## ZNF732, Zinc finger protein 732, Homo sapiens

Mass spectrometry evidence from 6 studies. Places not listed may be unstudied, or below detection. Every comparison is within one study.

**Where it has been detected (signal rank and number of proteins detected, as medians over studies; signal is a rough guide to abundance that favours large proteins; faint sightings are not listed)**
HL-60 cells; #1900 of 3800 (1 study)
A2780 cells; #3500 of 7300 (1 study)
LGG275 astrocytoma cells; #3400 of 5300 (1 study)
SEM cells; #4500 of 8100 (1 study)

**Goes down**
human GSC456 glioblastoma stem cells | YRDC knockdown vs control knockdown, both in high threonine medium | 1.3x (n=4)
human LNCaP cells grown in charcoal-stripped serum medium | 10 nM R1881 vs ethanol vehicle | 1.8x (n=3)